Protein changes in human HEK293T cells lacking the ATP synthase subunit ATP5PD [1-120 of 241]

ATP5PD (formerly ATP5H) is subunit d of the peripheral stalk of mitochondrial ATP synthase, the complex V of oxidative phosphorylation. A CRISPR/Cas9 knockout clone of HEK293T cells was compared with the parental line. Cells were cultured in high-glucose medium with uridine.

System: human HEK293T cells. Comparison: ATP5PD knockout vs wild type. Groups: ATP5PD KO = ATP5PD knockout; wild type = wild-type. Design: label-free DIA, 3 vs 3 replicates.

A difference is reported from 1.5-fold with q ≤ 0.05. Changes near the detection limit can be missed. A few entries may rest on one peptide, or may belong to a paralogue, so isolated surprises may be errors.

Of 6171 proteins tested, 93 were higher and 148 lower in “ATP5PD KO” than in “wild type”.

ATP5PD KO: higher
PCK2 – Phosphoenolpyruvate carboxykinase [GTP], mitochondrial [Q16822] — 5.5-fold, 3/3 agree
NRP1 – Neuropilin-1 [O14786] — 4.4-fold, 3/3 agree
SLC7A11 – Cystine/glutamate transporter [Q9UPY5] — 3.7-fold, 3/3 agree
SELENOH – Selenoprotein H [Q8IZQ5] — 3.2-fold, 3/3 agree
ASS1 – Argininosuccinate synthase [P00966] — 3.2-fold, 3/3 agree
SLC7A5 – Large neutral amino acids transporter small subunit 1 [Q01650] — 3.1-fold, 3/3 agree
CDC42EP1 – Cdc42 effector protein 1 [Q00587] — 2.8-fold, 3/3 agree
ASNS – Asparagine synthetase [glutamine-hydrolyzing] [P08243] — 2.7-fold, 3/3 agree
ALDH1L2 – Mitochondrial 10-formyltetrahydrofolate dehydrogenase [Q3SY69] — 2.6-fold, 3/3 agree
PSAT1 – Phosphoserine aminotransferase [Q9Y617] — 2.6-fold, 3/3 agree
PPT2 – Lysosomal thioesterase PPT2 [Q9UMR5] — 2.5-fold, 3/3 agree
SLC3A2 – Amino acid transporter heavy chain SLC3A2 [P08195] — 2.5-fold, 3/3 agree
ABCA3 – Phospholipid-transporting ATPase ABCA3 [Q99758] — 2.5-fold, 3/3 agree
CTH – Cystathionine gamma-lyase [P32929] — 2.5-fold, 3/3 agree
GPX4 – Phospholipid hydroperoxide glutathione peroxidase GPX4 [P36969] — 2.4-fold, 3/3 agree
PSPH – Phosphoserine phosphatase [P78330] — 2.4-fold, 3/3 agree
FLNC – Filamin-C [Q14315] — 2.3-fold, 3/3 agree
GPX1 – Glutathione peroxidase 1 [P07203] — 2.3-fold, 3/3 agree
PYCR1 – Pyrroline-5-carboxylate reductase 1, mitochondrial [P32322] — 2.1-fold, 3/3 agree
TSSC4 – U5 small nuclear ribonucleoprotein TSSC4 [Q9Y5U2] — 2.1-fold, 3/3 agree
BCAT1 – Branched-chain-amino-acid aminotransferase, cytosolic [P54687] — 2.1-fold, 3/3 agree
TMEM161A – Transmembrane protein 161A [Q9NX61] — 2-fold, 3/3 agree
LGALS1 – Galectin-1 [P09382] — 2-fold, 3/3 agree
ABCC10 – ATP-binding cassette sub-family C member 10 [Q5T3U5] — 2-fold, 3/3 agree
ATP5PF – ATP synthase peripheral stalk subunit F6, mitochondrial [P18859] — 1.9-fold, 3/3 agree
CKM – Creatine kinase M-type [P06732] — 1.9-fold, 3/3 agree
SESN2 – Sestrin-2 [P58004] — 1.9-fold, 3/3 agree
GPT2 – Alanine aminotransferase 2 [Q8TD30] — 1.9-fold, 3/3 agree
SHMT2 – Serine hydroxymethyltransferase, mitochondrial [P34897] — 1.9-fold, 3/3 agree
C11orf54 – Ester hydrolase C11orf54 [Q9H0W9] — 1.9-fold, 3/3 agree
CD9 – CD9 antigen [P21926] — 1.8-fold, 3/3 agree
CHCHD2 – Coiled-coil-helix-coiled-coil-helix domain-containing protein 2 [Q9Y6H1] — 1.8-fold, 3/3 agree
CKMT1A – Creatine kinase U-type, mitochondrial [P12532] — 1.8-fold, 3/3 agree
TMEM177 – Transmembrane protein 177 [Q53S58] — 1.8-fold, 3/3 agree
RABL6 – Rab-like protein 6 [Q3YEC7] — 1.8-fold, 3/3 agree
KIF1A – Kinesin-like protein KIF1A [Q12756] — 1.8-fold, 3/3 agree
SULT1A1 – Sulfotransferase 1A1 [P50225] — 1.8-fold, 3/3 agree
RIMS4 – Regulating synaptic membrane exocytosis protein 4 [Q9H426] — 1.7-fold, 2/2 agree
ACAD11 – Acyl-CoA dehydrogenase family member 11 [Q709F0] — 1.7-fold, 3/3 agree
SH3BP4 – SH3 domain-binding protein 4 [Q9P0V3] — 1.7-fold, 3/3 agree
SLC1A4 – Neutral amino acid transporter A [P43007] — 1.7-fold, 3/3 agree
SLC25A35 – Solute carrier family 25 member 35 [Q3KQZ1] — 1.7-fold, 3/3 agree
MIX23 – Protein MIX23 [Q4VC31] — 1.7-fold, 3/3 agree
TMBIM6 – Bax inhibitor 1 [P55061] — 1.7-fold, 3/3 agree
SELENOF – Selenoprotein F [O60613] — 1.7-fold, 3/3 agree
TRIP6 – Thyroid receptor-interacting protein 6 [Q15654] — 1.7-fold, 3/3 agree
YARS1 – Tyrosine--tRNA ligase, cytoplasmic [P54577] — 1.7-fold, 3/3 agree
PPP3R1 – Calcineurin subunit B type 1 [P63098] — 1.7-fold, 3/3 agree
SLC1A5 – Neutral amino acid transporter B(0) [Q15758] — 1.7-fold, 3/3 agree
COMTD1 – Catechol O-methyltransferase domain-containing protein 1 [Q86VU5] — 1.7-fold, 3/3 agree
KDM8 – Bifunctional peptidase and arginyl-hydroxylase JMJD5 [Q8N371] — 1.7-fold, 3/3 agree
PAXX – Protein PAXX [Q9BUH6] — 1.6-fold, 3/3 agree
MTHFD2 – Bifunctional methylenetetrahydrofolate dehydrogenase/cyclohydrolase, mitochondrial [P13995] — 1.6-fold, 3/3 agree
ALG10 – Dol-P-Glc:Glc(2)Man(9)GlcNAc(2)-PP-Dol alpha-1,2-glucosyltransferase [Q5BKT4] — 1.6-fold, 3/3 agree
HPS6 – BLOC-2 complex member HPS6 [Q86YV9] — 1.6-fold, 3/3 agree
USP11 – Ubiquitin carboxyl-terminal hydrolase 11 [P51784] — 1.6-fold, 3/3 agree

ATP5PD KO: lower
ATP5PD – ATP synthase peripheral stalk subunit d, mitochondrial [O75947] — 10-fold, 3/3 agree
IMMP1L – Mitochondrial inner membrane protease subunit 1 [Q96LU5] — 9.6-fold, 3/3 agree
MT-ATP6 – ATP synthase F(0) complex subunit a [P00846] — 4.8-fold, 3/3 agree
GCA – Grancalcin [P28676] — 3.6-fold, 3/3 agree
LRCH2 – Leucine-rich repeat and calponin homology domain-containing protein 2 [Q5VUJ6] — 3.1-fold, 3/3 agree
DLG3 – Disks large homolog 3 [Q92796] — 2.8-fold, 3/3 agree
GNG5 – Guanine nucleotide-binding protein G(I)/G(S)/G(O) subunit gamma-5 [P63218] — 2.7-fold, 3/3 agree
TCEAL4 – Transcription elongation factor A protein-like 4 [Q96EI5] — 2.6-fold, 3/3 agree
KCTD6 – BTB/POZ domain-containing protein KCTD6 [Q8NC69] — 2.5-fold, 3/3 agree
TIMM13 – Mitochondrial import inner membrane translocase subunit Tim13 [Q9Y5L4] — 2.4-fold, 3/3 agree
NAA80 – N-alpha-acetyltransferase 80 [Q93015] — 2.4-fold, 2/2 agree
SLC2A10 – Solute carrier family 2, facilitated glucose transporter member 10 [O95528] — 2.3-fold, 2/2 agree
ASCC3 – Activating signal cointegrator 1 complex subunit 3 [Q8N3C0] — 2.3-fold, 3/3 agree
HSPH1 – Heat shock protein 105 kDa [Q92598] — 2.3-fold, 3/3 agree
UBE2C – Ubiquitin-conjugating enzyme E2 C [O00762] — 2.3-fold, 3/3 agree
CUTA – Protein CutA [O60888] — 2.3-fold, 3/3 agree
POLE4 – DNA polymerase epsilon subunit 4 [Q9NR33] — 2.2-fold, 2/2 agree
DYNLRB1 – Dynein light chain roadblock-type 1 [Q9NP97] — 2.1-fold, 3/3 agree
NDUFA5 – NADH dehydrogenase [ubiquinone] 1 alpha subcomplex subunit 5 [Q16718] — 2.1-fold, 3/3 agree
CAMK4 – Calcium/calmodulin-dependent protein kinase type IV [Q16566] — 2.1-fold, 3/3 agree
PSMD10 – 26S proteasome non-ATPase regulatory subunit 10 [O75832] — 2-fold, 3/3 agree
DBI – Acyl-CoA-binding protein [P07108] — 2-fold, 3/3 agree
CDKN2A – Cyclin-dependent kinase inhibitor 2A [P42771] — 2-fold, 3/3 agree
PFDN5 – Prefoldin subunit 5 [Q99471] — 2-fold, 3/3 agree
CPPED1 – Serine/threonine-protein phosphatase CPPED1 [Q9BRF8] — 2-fold, 2/2 agree
NDUFB1 – NADH dehydrogenase [ubiquinone] 1 beta subcomplex subunit 1 [O75438] — 2-fold, 3/3 agree
POMT2 – Protein O-mannosyl-transferase 2 [Q9UKY4] — 2-fold, 2/2 agree
LSM5 – U6 snRNA-associated Sm-like protein LSm5 [Q9Y4Y9] — 2-fold, 3/3 agree
HIGD2A – HIG1 domain family member 2A, mitochondrial [Q9BW72] — 2-fold, 3/3 agree
KCTD12 – BTB/POZ domain-containing protein KCTD12 [Q96CX2] — 1.9-fold, 3/3 agree
CRIPT – Cysteine-rich PDZ-binding protein [Q9P021] — 1.9-fold, 3/3 agree
LAMTOR5 – Ragulator complex protein LAMTOR5 [O43504] — 1.9-fold, 3/3 agree
CMC4 – Cx9C motif-containing protein 4 [P56277] — 1.9-fold, 3/3 agree
GAS1 – Growth arrest-specific protein 1 [P54826] — 1.9-fold, 3/3 agree
FLYWCH2 – FLYWCH family member 2 [Q96CP2] — 1.9-fold, 3/3 agree
PTRHD1 – Putative peptidyl-tRNA hydrolase PTRHD1 [Q6GMV3] — 1.9-fold, 3/3 agree
SNX21 – Sorting nexin-21 [Q969T3] — 1.9-fold, 3/3 agree
BOLA1 – BolA-like protein 1 [Q9Y3E2] — 1.9-fold, 3/3 agree
LARS2 – Leucine--tRNA ligase, mitochondrial [Q15031] — 1.9-fold, 3/3 agree
CYP51A1 – Lanosterol 14-alpha demethylase [Q16850] — 1.8-fold, 3/3 agree
ASCC2 – Activating signal cointegrator 1 complex subunit 2 [Q9H1I8] — 1.8-fold, 3/3 agree
FAM210A – Protein FAM210A [Q96ND0] — 1.8-fold, 2/2 agree
DYM – Dymeclin [Q7RTS9] — 1.8-fold, 3/3 agree
SH3BGRL3 – SH3 domain-binding glutamic acid-rich-like protein 3 [Q9H299] — 1.8-fold, 3/3 agree
ERMP1 – Endoplasmic reticulum metallopeptidase 1 [Q7Z2K6] — 1.8-fold, 3/3 agree
AASS – Alpha-aminoadipic semialdehyde synthase, mitochondrial [Q9UDR5] — 1.8-fold, 3/3 agree
AGA – N(4)-(beta-N-acetylglucosaminyl)-L-asparaginase [P20933] — 1.8-fold, 2/2 agree
GNG12 – Guanine nucleotide-binding protein G(I)/G(S)/G(O) subunit gamma-12 [Q9UBI6] — 1.8-fold, 3/3 agree
AP1G2 – AP-1 complex subunit gamma-like 2 [O75843] — 1.8-fold, 3/3 agree
MED30 – Mediator of RNA polymerase II transcription subunit 30 [Q96HR3] — 1.8-fold, 3/3 agree
ERH – Enhancer of rudimentary homolog [P84090] — 1.8-fold, 3/3 agree
TGFBR1 – TGF-beta receptor type-1 [P36897] — 1.7-fold, 2/2 agree
RNF181 – E3 ubiquitin-protein ligase RNF181 [Q9P0P0] — 1.7-fold, 3/3 agree
GLTP – Glycolipid transfer protein [Q9NZD2] — 1.7-fold, 3/3 agree
COQ5 – 2-methoxy-6-polyprenyl-1,4-benzoquinol methylase, mitochondrial [Q5HYK3] — 1.7-fold, 3/3 agree
UBASH3B – Ubiquitin-associated and SH3 domain-containing protein B [Q8TF42] — 1.7-fold, 3/3 agree

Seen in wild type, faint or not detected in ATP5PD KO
ZNF101 – Zinc finger protein 101 [Q8IZC7] — 3/3 replicates
TMSB15A/TMSB15B – Thymosin beta-15A [P0CG34] — 3/3 replicates
OTUB2 – Ubiquitin thioesterase OTUB2 [Q96DC9] — 3/3 replicates
TMEM106C – Transmembrane protein 106C [Q9BVX2] — 3/3 replicates
RMI2 – RecQ-mediated genome instability protein 2 [Q96E14] — 3/3 replicates
CRABP2 – Cellular retinoic acid-binding protein 2 [P29373] — 3/3 replicates
TIGD1 – Tigger transposable element-derived protein 1 [Q96MW7] — 3/3 replicates
KIF20B – Kinesin-like protein KIF20B [Q96Q89] — 3/3 replicates

The mitochondrially encoded MT-ATP6, a membrane subunit of ATP synthase, falls about fivefold together with ATP5PD. Many of the increased proteins, such as ASNS, PSAT1, PSPH, SLC7A11, SLC7A5, SESN2 and CTH, are classic targets of the amino-acid and integrated stress response, which is commonly triggered by mitochondrial dysfunction. The knockout is a single clone, so isolated changes such as the strong drop in IMMP1L may not be caused by the loss of ATP5PD.